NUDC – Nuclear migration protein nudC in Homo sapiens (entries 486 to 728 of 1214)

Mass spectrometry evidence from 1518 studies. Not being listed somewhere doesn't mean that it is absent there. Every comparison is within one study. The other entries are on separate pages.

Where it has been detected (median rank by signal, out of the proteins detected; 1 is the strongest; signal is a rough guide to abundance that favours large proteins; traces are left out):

* astrocytes (Homo sapiens with Human immunodeficiency virus 1 with Severe acute respiratory syndrome coronavirus 2)	rank 770 of 5600 (1 study)
* iPSC-derived cardiac cells	rank 850 of 6800 (1 study)
* BxPC-3 cells	rank 600 of 3300 (3 studies, 230 to 600)
* H1944 cells	rank 540 of 2700 (1 study)
* lung microvascular endothelial cells	rank 710 of 4600 (1 study)
* jejunal enteroids	rank 860 of 6700 (1 study)
* AMO-1 cells	rank 660 of 3900 (2 studies, 260 to 1100)
* SF188 cells	rank 560 of 2800 (1 study)
* coronary artery smooth muscle cells	rank 640 of 3600 (2 studies, 550 to 720)
* THP-1 cells (Homo sapiens with Mycobacterium marinum)	rank 590 of 3100 (1 study)
* colon organoids	rank 620 of 3300 (3 studies, 430 to 750)
* bone marrow mesenchymal stem cells	rank 670 of 4000 (3 studies, 470 to 910)
* iPSC-derived dopaminergic neurons	rank 1000 of 8800 (1 study)
* fibroblasts	rank 810 of 5700 (6 studies, 400 to 1200)
* MCF10A cells	rank 630 of 3400 (11 studies, middle half 450 to 850)
* MDA-MB-415 cells	rank 680 of 4000 (1 study)
* HUVEC	rank 840 of 6000 (7 studies, 220 to 1100)
* upper respiratory tract swabs (Homo sapiens with Severe acute respiratory syndrome coronavirus 2)	rank 380 of 1200 (1 study)
* prostate cancer organoids	rank 910 of 7100 (1 study)
* SiHa cells	rank 410 of 1400 (1 study)
* air-liquid interface bronchial epithelial cultures (Homo sapiens with Rhinovirus C)	rank 480 of 1900 (1 study)
* HGEK-16 gingival keratinocytes (Homo sapiens with Aggregatibacter aphrophilus with Aggregatibacter actinomycetemcomitans)	rank 630 of 3300 (1 study)
* stem cell-derived islets	rank 750 of 4700 (1 study)
* HFE145 cells	rank 540 of 2400 (1 study)
* H441 cells	rank 960 of 7600 (3 studies, 430 to 1200)
* dorsolateral prefrontal cortex	rank 590 of 2800 (1 study)
* LNCaP-abl cells	rank 480 of 1900 (1 study)
* oral squamous cell carcinoma tissue	rank 460 of 1700 (1 study)
* Hs68 cells	rank 380 of 1200 (1 study)
* trophectoderm stem cells	rank 610 of 3000 (1 study)
* CuFi-5 cells	rank 680 of 3700 (1 study)
* aortic smooth muscle cells	rank 820 of 5300 (1 study)
* alveolar type 2 epithelial cells	rank 580 of 2600 (1 study)
* PEO1 cells	rank 900 of 6300 (1 study)
* MKN45 cells	rank 560 of 2400 (1 study)
* H4 neuroglioma cells	rank 670 of 3500 (1 study)
* cardiac endothelial cells	rank 1000 of 8400 (1 study)
* pancreatic islets	rank 780 of 4700 (3 studies, 700 to 1400)
* VCaP cells	rank 900 of 6300 (2 studies, 790 to 1000)
* IGROV1 cells	rank 820 of 5200 (1 study)
* mesenchymal stem cells	rank 790 of 4800 (4 studies, 380 to 1500)
* liver endothelial cells	rank 1100 of 8400 (1 study)
* HK-2 cells	rank 780 of 4600 (2 studies, 760 to 800)
* intestinal epithelial cell monolayers	rank 850 of 5500 (1 study)
* pleura	rank 860 of 5500 (1 study)
* bronchoalveolar lavage fluid	rank 500 of 1800 (5 studies, 370 to 680)
* bone marrow mesenchymal progenitor cells	rank 680 of 3500 (1 study)
* cerebellum	rank 710 of 3700 (5 studies, 580 to 2000)
* iPSC-derived astrocytes	rank 980 of 6800 (4 studies, 470 to 4000)
* HCCLM3 cells	rank 910 of 5800 (1 study)
* AGS cells	rank 860 of 5300 (3 studies, 520 to 990)
* SK-BR-3 cells	rank 890 of 5600 (3 studies, 500 to 950)
* CaOV3 cells	rank 850 of 5000 (1 study)
* intermediate monocytes	rank 760 of 4100 (1 study)
* soleus muscle	rank 820 of 4700 (2 studies, 800 to 840)
* Caki-1 cells	rank 560 of 2200 (3 studies, 380 to 940)
* gingival fibroblasts (Homo sapiens with Human alphaherpesvirus 1)	rank 860 of 5200 (1 study)
* epidermis of skin equivalent	rank 720 of 3700 (1 study)
* peripheral blood leukocytes	rank 760 of 4100 (1 study)
* HGEK-16 gingival keratinocytes	rank 670 of 3100 (1 study)
* bone marrow stromal stem cells	rank 730 of 3700 (1 study)
* HPAC cells	rank 590 of 2400 (3 studies, 350 to 720)
* tumor interstitial fluid	rank 580 of 2200 (1 study)
* blood outgrowth endothelial cells	rank 1100 of 8300 (1 study)
* synovial fibroblasts	rank 780 of 4100 (2 studies, 430 to 1100)
* HCA2 fibroblasts	rank 550 of 2000 (1 study)
* RCC4 cells	rank 980 of 6300 (1 study)
* TT cells	rank 1100 of 8100 (1 study)
* NUGC-4 cells	rank 600 of 2300 (1 study)
* cancer-associated fibroblasts	rank 1000 of 6700 (2 studies, 570 to 1500)
* sperm	rank 640 of 2600 (9 studies, middle half 530 to 780)
* olfactory neuroepithelial cells	rank 680 of 2900 (1 study)
* OE33 cells	rank 850 of 4600 (2 studies, 550 to 1200)
* SUIT-2.028 cells	rank 530 of 1700 (1 study)
* BT40 cells	rank 870 of 4600 (1 study)
* hippocampal graft (Homo sapiens with Mus musculus)	rank 1100 of 7600 (1 study)
* skin fibroblasts	rank 820 of 4100 (9 studies, middle half 670 to 920)
* medulloblastoma	rank 1100 of 7700 (2 studies, 610 to 1600)
* DKFZ-BT66 cells	rank 970 of 5700 (1 study)
* triple-negative breast cancer cells	rank 610 of 2300 (1 study)
* epithelial cells	rank 690 of 2900 (1 study)
* thymus	rank 710 of 3100 (1 study)
* primary hepatocytes	rank 910 of 4900 (3 studies, 530 to 1000)
* hepatic progenitor cells	rank 760 of 3400 (1 study)
* Patu-T cells	rank 690 of 2800 (1 study)
* KURAMOCHI cells	rank 930 of 5100 (1 study)
* stem cell-derived cardiomyocyte aggregates	rank 830 of 4000 (1 study)
* ABC-1 cells	rank 760 of 3300 (1 study)
* hepatic stellate cells	rank 1100 of 6400 (1 study)
* UPMM2 cells	rank 720 of 3000 (1 study)
* bone marrow reticulocytes	rank 550 of 1700 (1 study)
* brainstem	rank 840 of 4000 (1 study)
* maternal-fetal contact region	rank 460 of 1200 (1 study)
* patient-derived glioblastoma cells	rank 860 of 4100 (1 study)
* olfactory mucosa	rank 780 of 3300 (1 study)
* B cells	rank 720 of 2900 (3 studies, 600 to 1100)
* alveoli	rank 510 of 1400 (1 study)
* astrocytes	rank 850 of 4000 (3 studies, 840 to 950)
* exocrine pancreas parenchyma	rank 670 of 2500 (1 study)
* RH36 cells	rank 880 of 4300 (1 study)
* myoblasts (Homo sapiens with Zika virus)	rank 780 of 3300 (1 study)
* epithelium overlying fibroblastic foci	rank 680 of 2500 (1 study)
* retina	rank 870 of 4100 (2 studies, 390 to 1400)
* meibomian gland carcinoma cells	rank 850 of 3800 (1 study)
* endometrial organoids	rank 450 of 1100 (1 study)
* iPSC-derived podocytes	rank 810 of 3400 (1 study)
* ovarian carcinoma	rank 920 of 4400 (1 study)
* OSU-CLL cells	rank 410 of 840 (1 study)
* UMRC-2 cells	rank 690 of 2400 (1 study)
* lens	rank 420 of 880 (2 studies, 390 to 440)
* KYSE-270 cells	rank 1300 of 8300 (1 study)
* Tig120 fibroblasts	rank 830 of 3500 (1 study)
* nasal secretions	rank 530 of 1400 (1 study)
* entorhinal cortex	rank 990 of 4800 (1 study)
* lung adenocarcinoma cells	rank 1200 of 7100 (2 studies, 370 to 2000)
* CD34+ bone marrow cells	rank 920 of 4100 (1 study)
* microglia	rank 1200 of 7200 (1 study)
* kidney organoids	rank 890 of 3800 (2 studies, 860 to 920)
* SGBS preadipocytes	rank 740 of 2600 (1 study)
* mature monocyte-derived dendritic cells	rank 890 of 3800 (1 study)
* premotor cortex	rank 880 of 3700 (1 study)
* BT12 cells	rank 700 of 2400 (1 study)
* internal thoracic artery endothelial cells	rank 790 of 3000 (1 study)
* valve interstitial cells	rank 1300 of 7600 (1 study)
* patient-derived tumoroids	rank 1200 of 6600 (1 study)
* myoblasts	rank 760 of 2700 (2 studies, 710 to 800)
* monocyte-derived mature dendritic cells	rank 920 of 3900 (1 study)
* transplanted colon organoids	rank 1000 of 4700 (1 study)
* colon goblet cells	rank 1200 of 6800 (1 study)
* right atrium	rank 1100 of 5200 (2 studies, 940 to 1200)
* tear fluid	rank 810 of 3000 (5 studies, 600 to 1400)
* MNT-1 cells	rank 1100 of 5800 (2 studies, 400 to 1800)
* PL45 cells	rank 740 of 2500 (1 study)
* CD4+CCR6+ T cells	rank 1000 of 5000 (1 study)
* 3D intestinal model	rank 490 of 1100 (1 study)
* adrenal gland	rank 1200 of 6300 (3 studies, 730 to 1200)
* cerebral cortex	rank 1100 of 5500 (5 studies, 780 to 1400)
* pancreatic tumor	rank 1100 of 5100 (4 studies, 880 to 1100)
* liver metastasis	rank 1300 of 7000 (1 study)
* fibroblasts (Homo sapiens with Human betaherpesvirus 5)	rank 1200 of 6900 (1 study)
* carotid artery	rank 700 of 2200 (1 study)
* CD4+ T cells	rank 1100 of 5200 (4 studies, 670 to 1400)
* colon submucosa/wall	rank 840 of 3000 (1 study)
* head and neck squamous cell carcinoma tumor	rank 1500 of 9200 (1 study)
* breast	rank 1200 of 5900 (3 studies, 700 to 1900)
* IMR-90 cells	rank 1300 of 7500 (1 study)
* lung	rank 890 of 3400 (9 studies, middle half 860 to 1300)
* prefrontal cortex	rank 620 of 1600 (3 studies, 550 to 840)
* monocytes	rank 830 of 2900 (4 studies, 610 to 1300)
* LGG275 astrocytoma cells	rank 1100 of 5300 (1 study)
* monocyte-derived mature dendritic cells (Homo sapiens with Human alphaherpesvirus 2)	rank 960 of 3900 (1 study)
* lung tumor	rank 1100 of 4700 (5 studies, 750 to 1700)
* neural retina	rank 440 of 810 (1 study)
* embryo	rank 540 of 1200 (1 study)
* monocyte-derived dendritic cells	rank 720 of 2100 (1 study)
* 3D bone model	rank 910 of 3300 (1 study)
* olfactory bulb	rank 870 of 3000 (2 studies, 670 to 1100)
* bone marrow	rank 980 of 3800 (2 studies, 700 to 1300)
* mitral valve	rank 860 of 3000 (1 study)
* H4 cells	rank 1100 of 5100 (1 study)
* colorectal tumor	rank 1000 of 4000 (5 studies, 850 to 1300)
* HSMM-C3 cells	rank 1000 of 4100 (1 study)
* vertebra	rank 1200 of 5700 (1 study)
* breast tumor	rank 1000 of 4100 (7 studies, 520 to 1400)
* articular chondrocytes	rank 1400 of 7200 (1 study)
* monocyte-derived mature dendritic cells (Homo sapiens with Human alphaherpesvirus 1)	rank 1000 of 3900 (1 study)
* HPAF-II cells	rank 840 of 2700 (3 studies, 780 to 860)
* iPSC-derived endothelial cells	rank 1300 of 6700 (1 study)
* cortical neurons	rank 750 of 2200 (1 study)
* reticulocytes	rank 550 of 1200 (1 study)
* hepatocyte-like cells	rank 930 of 3300 (1 study)
* mature monocyte-derived dendritic cells (Homo sapiens with human herpesvirus 1)	rank 1000 of 3800 (1 study)
* chronic lymphocytic leukemia cells	rank 1000 of 3800 (3 studies, 880 to 1300)
* skeletal muscle organoids	rank 490 of 920 (1 study)
* CD8+ T cells	rank 790 of 2400 (4 studies, 350 to 1200)
* Huh7 cells (Homo sapiens with Dengue virus)	rank 700 of 1800 (1 study)
* peripheral blood leukemia cells	rank 1200 of 5600 (3 studies, 1100 to 1500)
* CFPAC-1 cells	rank 770 of 2200 (2 studies, 750 to 780)
* temporal cortex	rank 1100 of 4800 (2 studies, 1000 to 1300)
* naive T cells	rank 1200 of 5400 (1 study)
* mature monocyte-derived dendritic cells (Homo sapiens with human herpesvirus 2)	rank 1000 of 3800 (1 study)
* COR-L24 cells	rank 1500 of 8500 (1 study)
* umbilical cord blood	rank 770 of 2200 (1 study)
* bone marrow mesenchymal stromal cells	rank 1200 of 4800 (2 studies, 1100 to 1200)
* iPSC-derived microglia	rank 1200 of 4800 (4 studies, 940 to 1300)
* heart left ventricle	rank 1400 of 6800 (2 studies, 720 to 2000)
* substantia nigra	rank 1200 of 5000 (2 studies, 890 to 1500)
* nasal mucosa	rank 1100 of 4000 (1 study)
* left atrium	rank 1200 of 5300 (1 study)
* memory T cells	rank 1300 of 5500 (1 study)
* melanoma	rank 1400 of 7300 (3 studies, 590 to 1700)
* peripheral blood AML blasts	rank 1300 of 5500 (1 study)
* ascending colon	rank 810 of 2300 (1 study)
* choroid plexus organoids	rank 1400 of 6300 (1 study)
* WI-38 cells	rank 860 of 2500 (1 study)
* myotubes	rank 870 of 2500 (3 studies, 620 to 1500)
* skin tumor	rank 1400 of 6500 (1 study)
* AML blasts	rank 1300 of 5800 (2 studies)
* frontal cortex	rank 1000 of 3500 (6 studies, 520 to 1500)
* brain	rank 1200 of 4700 (5 studies, 940 to 2300)
* colon	rank 1200 of 4300 (8 studies, middle half 1000 to 1300)
* myocardium	rank 940 of 2800 (1 study)
* hippocampus	rank 1100 of 4100 (4 studies, 640 to 1500)
* BPH1 cells	rank 710 of 1600 (1 study)
* esophagus	rank 1000 of 3400 (5 studies, 740 to 1200)
* glioblastoma tumor	rank 1000 of 3100 (1 study)
* MDA-MB-435 cells	rank 800 of 2000 (1 study)
* liver	rank 1200 of 4700 (19 studies, middle half 1100 to 1600)
* metastatic tumor	rank 820 of 2100 (1 study)
* amnion	rank 830 of 2100 (1 study)
* SW1710 cells	rank 910 of 2500 (1 study)
* RERF-LC-KJ cells	rank 1000 of 3300 (1 study)
* skin-derived mast cells	rank 1200 of 4100 (1 study)
* monocyte-derived macrophages	rank 1200 of 4300 (9 studies, middle half 850 to 1700)
* placenta	rank 730 of 1600 (1 study)
* stratum corneum	rank 1100 of 3500 (1 study)
* skull bone marrow	rank 1200 of 4300 (1 study)
* HepaRG cells	rank 870 of 2200 (3 studies, 740 to 930)
* iPSC-derived skeletal muscle cells	rank 630 of 1200 (1 study)
* OVSAHO cells	rank 1300 of 5000 (1 study)
* pancreas	rank 940 of 2600 (5 studies, 840 to 1300)
* seminal plasma	rank 520 of 780 (1 study)
* HSC-6 cells	rank 1100 of 3200 (1 study)
* cerebellar cortex	rank 720 of 1500 (1 study)
* medulloblastoma tumor	rank 1700 of 8300 (1 study)
* cardiac fibroblasts	rank 1100 of 3200 (2 studies, 990 to 1100)
* iPSC-derived cardiomyocytes	rank 1300 of 4600 (8 studies, middle half 1100 to 1300)
* semen	rank 790 of 1800 (1 study)
* liver microtissues	rank 680 of 1300 (1 study)
* adipose-derived stem cells	rank 1000 of 3100 (1 study)
* colon mucosa	rank 1100 of 3700 (4 studies, 900 to 1700)
* tonsil	rank 1300 of 5000 (1 study)
* left ventricle	rank 1300 of 5000 (5 studies, 1200 to 1800)
* skull	rank 1400 of 5100 (1 study)
* SU.86.86 cells	rank 1700 of 7900 (1 study)
* ileum	rank 1100 of 3500 (1 study)
* thoracic aorta	rank 1600 of 6800 (1 study)
* platelets	rank 1100 of 3300 (6 studies, 640 to 1200)
* pancreatic ductal adenocarcinoma xenograft (Homo sapiens with Mus musculus)	rank 1000 of 2800 (1 study)
* proximal tubular epithelial cells	rank 1500 of 6400 (1 study)
* melanoma tumor	rank 1000 of 2700 (1 study)
* RT-112 cells	rank 980 of 2600 (2 studies, 510 to 1500)
* iPSC-derived macrophages	rank 1300 of 4500 (4 studies, 790 to 2100)